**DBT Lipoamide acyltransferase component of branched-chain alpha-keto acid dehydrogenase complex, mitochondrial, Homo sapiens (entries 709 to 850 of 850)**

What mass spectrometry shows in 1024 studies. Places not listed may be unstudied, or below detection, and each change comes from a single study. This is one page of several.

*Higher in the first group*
  human K562 cells with SNORD127 gene inactivated | PMA vs untreated, in SNORD127-inactivated cells | 2x (n=3)
  human K562 cells with SNORD98 gene inactivated | PMA vs untreated, in SNORD98-inactivated cells | 1.5x (n=4)
  immortalized human KM155C25 skeletal muscle satellite cells | differentiation day 1 (24 h) vs proliferating myoblasts (day -1) | 1.5x (n=3)
  immortalized human KM155C25 skeletal muscle satellite cells | differentiation day 2 (48 h) vs proliferating myoblasts (day -1) | 1.6x (n=3)
  immortalized human KM155C25 skeletal muscle satellite cells | differentiation day 3 (72 h) vs proliferating myoblasts (day -1) | 1.9x (n=3)
  immortalized human KM155C25 skeletal muscle satellite cells | differentiation day 4 (96 h) vs proliferating myoblasts (day -1) | 2.1x (n=3)
  fresh-frozen tumour tissue from patients with liver or bile duct cancers | hepatocellular carcinoma vs intrahepatic cholangiocarcinoma on normal liver | 2.2x (n=6)
  human LNCaP prostate cancer cells vs human RWPE-1 benign prostate epithelial cells | LNCaP prostate cancer cells vs benign RWPE-1 cells, both in MEM | 2.9x (n=3)
  human LNCaP cells | compound T (48 h) vs DMSO | 1.8x (n=3)
  human LUHMES cells differentiated towards neurons in culture | day 15 of differentiation vs day 0, wild type | 3.5x (n=3)
  human MDA-MB-231 triple-negative breast cancer cells | cisplatin-resistant vs cisplatin-sensitive | 1.5x (n=3)
  human MDA-MB-231 breast cancer cells | palbociclib (7 days) vs DMSO, in serum-containing medium | 1.8x (n=2)
  human MDA-MB-231 breast cancer cells | palbociclib (7 days) vs DMSO, serum-free medium for the last 24 h | 1.7x (n=3)
  human mesenchymal stem cells during induced adipogenic differentiation | day 2 vs day 0 of adipogenic induction, no inhibitor | 2x (n=3)
  human MM.1S multiple myeloma cells | E14 (1 µM, 18 h) vs DMSO | 2.2x (n=4)
  human MOLM-14 acute myeloid leukemia cells | 100 nM crenolanib vs DMSO control | 1.4x (n=3)
  human MOLM-14 acute myeloid leukemia cells | crenolanib plus HPI-1 combination vs DMSO control | 1.3x (n=3)
  primary human myotubes differentiated in culture from skeletal muscle myoblasts in serum-free medium | day 10 vs day 1 of differentiation, with IGF1 | 2x (n=4)
  human NB1 neuroblastoma cells | ALKAL2 with lorlatinib vs ALKAL2 alone, 24 h | 1.3x (n=2)
  human OMM2.5 uveal melanoma cells expressing Cas9 with a doxycycline-inducible CDS2 sgRNA | doxycycline-induced CDS2 knockout vs DMSO vehicle | 1.4x (n=3)
  human PANC-1 pancreatic cancer cells | PRLX-93936 (500 nM, 10 h) vs DMSO | 1.7x (n=3)
  human PANC-1 pancreatic cancer cells | RMC-7977 (168 h) vs DMSO | 1.7x (n=3)
  pancreatic cells differentiated in vitro from human embryonic stem cell line HUES8 | day 59 duct-like organoids vs day 13 pancreatic progenitors | 1.8x (n=3)
  human PC-3 prostate cancer cells | long-term zinc treatment vs untreated | 1.6x (n=3)
  human PC3 cells | compound T (48 h) vs DMSO | 1.6x (n=3)
  human ReNcell neural stem cells differentiated into neurons | day 3 vs day 0 of neuronal induction, 2D culture | 1.5x (n=2)
  human ReNcell neural stem cells differentiated into neurons | day 8 vs day 0 of neuronal induction, 2D culture | 2.4x (n=2)
  human ReNcell neural stem cells differentiated into neurons | day 18 vs day 0 of neuronal induction, 2D culture | 3.9x (n=2)
  human ReNcell neural stem cells differentiated into neurons | day 3 vs day 0 of neuronal induction, 3D culture | 1.8x (n=2); this study has 2 more such comparisons
  human SH-SY5Y neuroblastoma cells | retinoic acid (7 days) vs vehicle | 2.9x (n=3)
  human SH-SY5Y neuroblastoma cells | differentiated vs undifferentiated, wild type | 2.5x (n=3)
  human SH-SY5Y neuroblastoma cells | retinoic acid in 10% FBS for 6 days vs undifferentiated | 2.3x (n=3)
  human SH-SY5Y neuroblastoma cells | differentiation for 10 days vs undifferentiated, wild type | 2.6x (n=3)
  vastus lateralis skeletal muscle of adult men | long-term endurance training vs untrained, in men | 1.3x (n=9)
  human SUM159 breast cancer cells | MZ1-resistant vs parental | 4.2x (n=4)
  human THP-1 cells | Semliki Forest virus infection vs mock | 1.7x (n=4)
  PMA-differentiated human THP-1 macrophages | MVA infection (12 h) vs mock-infected (12 h) | 1.3x (n=2)
  PMA-differentiated human THP-1 macrophages vs human THP-1 cells | PMA-differentiated M0 macrophages vs undifferentiated THP-1 monocytes | 3x (n=3)
  human U251 glioblastoma cells under continuous temozolomide treatment | temozolomide for 6 days vs untreated | 1.7x (n=5)
  human U251 glioblastoma cells under continuous temozolomide treatment | temozolomide for 10 days vs untreated | 1.6x (n=5)
  human U251 glioblastoma cells under continuous temozolomide treatment | temozolomide for 13 days vs untreated | 1.5x (n=5)
  human U-2 OS osteosarcoma cells | CPSF6 knockdown vs non-silencing control, both at 37 °C | 2.2x (n=4)
  human U-2 OS osteosarcoma cells | CPSF6 knockdown vs non-silencing control, both at 39 °C | 2.4x (n=4)
  human U937 promonocytic cells | DON vs untreated | 1.4x (n=3)
  human U937 promonocytic cells | DON plus prostratin vs untreated | 1.5x (n=3)
  urothelial bladder cancer tissue from patients | stage T1 grade 2-3 vs stage Ta grade 1 tumours | 5x (n=6)
  urothelial bladder cancer tissue from patients | stage T2-T3 grade 3 vs stage Ta grade 1 tumours | 5.6x (n=6)
  human WaGa Merkel cell carcinoma cells | TA shRNA knockdown vs no knockdown, both with doxycycline for 9 days | 1.5x (n=3)
  human WaGa Merkel cell carcinoma cells | TA shRNA knockdown vs wild type (10 days) | 2x (n=3)

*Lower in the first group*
  human A549 lung carcinoma cells | PRDX6 knockdown vs control siRNA, both with 4 Gy ionizing radiation | 2.1x (n=3)
  primary B cells isolated from human peripheral blood and cultured | EBV infection (2 days) vs uninfected | 1.4x (n=3)
  primary B cells isolated from human peripheral blood and cultured | EBV infection (4 days) vs uninfected | 1.6x (n=3)
  primary B cells isolated from human peripheral blood and cultured | EBV infection (7 days) vs uninfected | 1.4x (n=3)
  brain tissue from human donors | c9+FTLD-TDP vs healthy control | 2.1x (n=10)
  human BT-549 breast cancer cells vs human MCF-10A breast epithelial cells | BT-549 triple-negative breast cancer cells vs non-tumorigenic MCF-10A cells | 15x (n=9)
  human BxPC-3 pancreatic ductal adenocarcinoma cells | RS-35d (20 µM, 24 h) vs DMSO vehicle | 3.1x (n=3)
  engineered cardiac microtissues from human embryonic stem cell-derived cardiomyocytes and fibroblasts | hESC-macrophage engraftment vs no macrophages, day 3 | 1.6x (n=7)
  human cerebral organoids derived from stem cells | day 25 vs day 0 of differentiation | 1.7x (n=4)
  human cerebral organoids derived from stem cells | day 43 vs day 0 of differentiation | 1.6x (n=4)
  human cerebral organoids derived from stem cells | day 70 vs day 0 of differentiation | 1.9x (n=4)
  human cerebral organoids derived from stem cells | day 120 vs day 0 of differentiation | 1.8x (n=4)
  colorectal carcinoma tissue vs colorectal adenoma tissue | colorectal cancer vs adenoma | 2.2x (n=30)
  embryoid bodies differentiated from human hi12 iPSCs vs human hi12 induced pluripotent stem cells | embryoid bodies vs iPSCs | 1.5x (n=3)
  microdissected parenchymal regions of pancreas from pancreatic ductal adenocarcinoma patients | neoplastic parenchyma vs histologically healthy acinar parenchyma | 1.7x (n=9)
  frontal cortex tissue homogenates from human donors | cerebral amyloid angiopathy vs non-demented controls (Braak 0-3) | 1.8x (n=5)
  H9 human embryonic stem cells differentiating into induced neurons by NGN2 induction | day 1 vs day 0 of neuronal differentiation | 1.4x (n=2)
  H9 human embryonic stem cells differentiating into induced neurons by NGN2 induction | day 2 vs day 0 of neuronal differentiation | 1.4x (n=2)
  laser-microdissected inner epidermis (excluding stratum corneum) of human skin biopsies | lesional psoriasis skin vs healthy control skin | 1.6x (n=8)
  adjacent non-tumour kidney tissue from patients with chromophobe renal cell carcinoma | chromophobe renal cell carcinoma tumour vs adjacent healthy kidney tissue | 2.3x (n=10)
  formalin-fixed paraffin-embedded kidney explant tissue from humans | diabetic kidney disease vs non-diseased kidney | 2.2x (n=5)
  kidney organoids differentiated from human induced pluripotent stem cells | day 34 vs day 22 of differentiation | 1.5x (n=3)
  liver tissue from patients with hepatocellular carcinoma | hepatocellular carcinoma tumor vs adjacent non-tumor tissue | 3.5x (n=124)
  formalin-fixed paraffin-embedded liver tissue from patients with hepatocellular carcinoma | lymphocyte-rich hepatocellular carcinoma vs adjacent normal tissue | 1.6x (n=13)
  immune cell-depleted cell pellets (tumor, hepatocyte and stromal cells) from liver tissue of patients with hepatocellular carcinoma | hepatocellular carcinoma tumor vs adjacent non-tumorous liver | 1.7x (n=29)
  RIPA-soluble protein fraction of human liver tissue | severe alcohol-related hepatitis vs healthy liver | 2.6x (n=11)
  RIPA-insoluble protein fraction of human liver tissue | severe alcohol-related hepatitis vs healthy liver | 2.7x (n=11)
  human MCF-7 breast cancer cells FACS-sorted from 3D spheroids | co-culture with neural progenitor cells vs spheroids alone | 1.6x (n=4)
  human MCF7 breast cancer cells | STARD7 shRNA knockdown vs control shRNA | 1.9x (n=3)
  human MDA-MB-231 triple-negative breast cancer cells | TR-57 (150 nM, 48 h) vs DMSO vehicle | 2.7x (n=11)
  human MDA-MB-231 breast cancer cells vs human MCF-10A breast epithelial cells | MDA-MB-231 triple-negative breast cancer cells vs non-tumorigenic MCF-10A cells | 16x (n=9)
  formalin-fixed paraffin-embedded pancreas tissue from people | acinar cell carcinoma vs normal | 2.7x (n=9)
  formalin-fixed paraffin-embedded pancreas tissue from people | pancreatoblastoma vs normal | 3.8x (n=9)
  formalin-fixed paraffin-embedded pancreas tissue from people | pancreatic ductal adenocarcinoma vs normal | 3.6x (n=9)
  human PC3 prostate cancer cells vs human RWPE-1 benign prostate epithelial cells | PC3 prostate cancer cells vs benign RWPE-1 cells, both in MEM | 1.8x (n=3)
  human induced pluripotent stem cell-derived retinal pigment epithelium monolayers | 48 h after enzymatic dissociation vs undissociated monolayer | 1.5x (n=3)
  human pluripotent stem cells differentiating into cerebral organoids | 8 days vs 0 min of differentiation | 1.3x (n=4)
  human U-2 OS osteosarcoma cells | 32 °C vs 37 °C in CPSF6 knockdown cells | 2x (n=4)

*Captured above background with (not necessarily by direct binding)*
  anti-His pull-downs from human A549 lung carcinoma cells transfected with GFP-His-tagged constructs | NCAP-GFP-His pull-down vs GFP-His alone, both untreated | 32x (n=3)
  co-immunoprecipitations from human A549-ACE2 cells | anti-SND1 pull-down vs IgG, uninfected cells | 12x (n=2)
  co-immunoprecipitations from human A549-ACE2 cells | anti-SND1 pull-down vs IgG, SARS-CoV-2 infected cells | 12x (n=2)
  GFP pull-downs from human cells | full-length MKLP2-GFP pull-down vs GFP alone | quantified only in MKLP2 full-length (n=3)
  anti-FLAG pull-downs from human cultured cells | COX4-Flag pull-down vs COA7 knockout control | 2.2x (n=3)
  RNA pull-downs from nuclear extract of human cultured cells | modified AMANZI A RNA pull-down vs sense control RNA pull-down | 2.9x (n=3)
  RNA pull-downs from nuclear extract of human cultured cells | AMANZI G RNA pull-down vs sense control RNA pull-down | 3.6x (n=3)
  neutravidin pull-downs of clicked probe-labeled proteins from human epithelial cancer cells | x-alk-IAA probe with UV vs DMSO vehicle | quantified only in x-alk-IAA UV (n=4)
  neutravidin pull-downs of clicked probe-labeled proteins from human epithelial cancer cells | x-alk-IAA probe with UV vs without UV | 2.6x (n=4)
  BioID streptavidin pull-downs of BirA*-GR from human Flp-In T-REx 293 cells vs streptavidin pull-downs of BirA* control from human Flp-In T-REx 293 cells | BirA*-GR pull-down vs BirA* alone, both vehicle-treated | 40x (n=2)
  anti-FLAG pull-downs from human HaCaT keratinocytes expressing FLAG-tagged dengue virus envelope protein | wild-type envelope pull-down vs control pull-down | 4.7x (n=3)
  anti-FLAG pull-downs from human HaCaT keratinocytes expressing FLAG-tagged dengue virus envelope protein | E273T envelope pull-down vs control pull-down | 7.5x (n=3)
  immunoprecipitates from human HCT116 cells | anti-HUWE1 pull-down vs IgG control, in parental cells | 4x (n=3)
  immunoprecipitates from human HCT116 cells | anti-HUWE1 pull-down vs IgG control, in HUWE1-WT cells | 5.1x (n=3)
  immunoprecipitates from parental human HCT116 cells | HUWE1 pull-down vs IgG control, parental cells | quantified only in Parental HUWE1 IP (n=3)
  immunoprecipitates from human HCT116 cells with the wild-type HUWE1 cysteine re-introduced at the endogenous locus | HUWE1 pull-down vs IgG control, HUWE1-WT cells | quantified only in WT HUWE1 IP (n=3)
  BirA*-FLAG bait BioID streptavidin pull-downs from human Flp-In T-REx 293 cells | Kir2.1 Δ314-315 mutant BioID vs transmembrane control BioID | quantified only in Kir2.1 mutant (n=3)
  streptavidin pull-downs of biotin-labelled proteins from human HEK293 cells expressing mitochondrial matrix-targeted APEX2 | MTS-APEX2 labelling pull-down vs negative control | 23x (n=3)
  endogenous immunopurifications from human HEK293A cells | YAP1 antibody IP in parental cells vs YAP1 antibody IP in YAP1 knockout cells | 3.7x (n=3)
  antibody-guided proximity-labeling pull-downs from human HEK293T cells | anti-SSBP1 antibody vs control IgG | 9.5x (n=3)
  endogenous immunoprecipitations from human HEK293T cells | ASH2L IP vs IgG control IP | quantified only in ASH2L IP (n=3)
  endogenous immunoprecipitations from human HEK293T cells | SETD1A IP vs IgG control IP | quantified only in SETD1A IP (n=3)
  streptavidin pull-downs of biotinylated proteins from human HEK293T cells | N-terminal BirA-PAX3-FOXO1 proximity labelling vs BirA alone | quantified only in N-BirA PAX3-FOXO1 (n=4)
  acyl-biotin exchange pull-downs from human HEK293T cells | with hydroxylamine vs without hydroxylamine | quantified only in with hydroxylamine (n=2)
  immunoprecipitates from human HEK293T cells | anti-GFP vs anti-IgG pull-down, cells expressing GFP | quantified only in anti-GFP, GFP (n=3)
  immunoprecipitates from human HEK293T cells | anti-GFP vs anti-IgG pull-down, cells expressing GFP-SPP | quantified only in anti-GFP, GFP-SPP (n=3)
  immunoprecipitates from human HEK293T cells | anti-GFP vs anti-IgG pull-down, cells expressing mRFP-Q74 and GFP | quantified only in anti-GFP, Q74+GFP (n=3)
  immunoprecipitates from human HEK293T cells | anti-GFP vs anti-IgG pull-down, cells expressing mRFP-Q74 and GFP-SPP | quantified only in anti-GFP, Q74+SPP (n=3)
  centrosome-bait immunoprecipitates from iPSC-derived human neural stem cells (day 15) | CDK5RAP2 pull-down vs no-antibody control, DMSO-treated | quantified only in CDK5RAP2 DMSO (n=4)
  centrosome-bait immunoprecipitates from iPSC-derived human neural stem cells (day 15) | CEP63 pull-down vs no-antibody control, DMSO-treated | quantified only in CEP63 DMSO (n=4)
  anti-Migfilin or control IgG immunoprecipitates from human KP4 pancreatic cancer cells | anti-Migfilin pull-down vs control IgG pull-down | quantified only in Migfilin IP (n=3)
  anti-HSP27 immunoprecipitations from human PNT1A non-malignant prostate epithelial cells | HSP27 immunoprecipitation vs beads-only control | 11x (n=3)
  streptavidin pull-downs of biotinylated proteins from human RPE1 cells stably expressing mCherry-p62 | miniTurbo-mCherry-p62 proximity labelling vs mCherry-p62 without miniTurbo | 2.2x (n=4)
  BioID proximity-labelled proteins from human T-REx HEK293 cells | Env BioID vs negative control | 17x (n=4)
  BioID proximity-labelled proteins from human T-REx HEK293 cells | NS2A BioID vs negative control | 36x (n=3)
  BioID proximity-labelled proteins from human T-REx HEK293 cells | NS2B BioID vs negative control | 22x (n=4)
  BioID proximity-labelled proteins from human T-REx HEK293 cells | NS4A BioID vs negative control | 7.8x (n=4); this study has 2 more such comparisons

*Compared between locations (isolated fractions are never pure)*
  Homo sapiens | primary adipocytes vs stromal vascular fraction | 2.2x higher (n=7)
  extracellular vesicles isolated by density gradient from postmortem brain tissue of individuals with Alzheimer's disease | density fraction 7 (mitochondria-enriched EVs) vs fraction 4 (endo-lysosomal-enriched EVs) | 2.8x higher (n=8)
  extracellular vesicles isolated by density gradient from postmortem brain tissue of individuals with Alzheimer's disease | density fraction 8 vs fraction 1 | 2.3x higher (n=5)
  archival FFPE triple-negative breast cancer tissue, laser-microdissected cellular neighborhoods | immune-enriched vs tumor-enriched cellular neighborhood | 2.5x lower (n=4)
  Homo sapiens CD4+ T cells | membrane/organelle fraction vs cytosol, resting cells | 3.9x higher (n=3)
  Homo sapiens | hepatic stellate cells vs hepatocytes | 34x lower (n=3)
  Homo sapiens | HepG2 cells vs PH5CH hepatocytes | 1.8x higher (n=3)
  Homo sapiens | HUVECs vs iPSCs | 1.9x lower (n=3)
  Homo sapiens | KURAMOCHI vs NIHOVCAR3 cells | 2x higher (n=6)
  Homo sapiens | KURAMOCHI vs CAOV3 cells | 2.2x higher (n=6)
  Homo sapiens | liver sinusoidal endothelial cells vs hepatocytes | 74x lower (n=3)
  extracellular vesicles from human MDA-MB-231 breast cancer cells | MoVes vs small EVs | 19x higher (n=3)
  Homo sapiens | islets vs exocrine tissue, non-pregnant | 1.9x lower (n=6)
  Homo sapiens cell surface | RS4;11 B-ALL cells vs EBV B lymphoblastoid cells | quantified only in EBV B cells (n=3)
  Homo sapiens | subacromial bursa vs supraspinatus tendon | 1.5x higher (n=7)
  laser-microdissected formalin-fixed post-mortem human brain tissue | white matter vs cortex in control brain | 4.2x lower (n=3)

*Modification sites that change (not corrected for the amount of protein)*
  K82 acetylation (P11182): human JJN3 multiple myeloma cells | KANSL2 knockout vs wild type | 2.1x lower (n=4)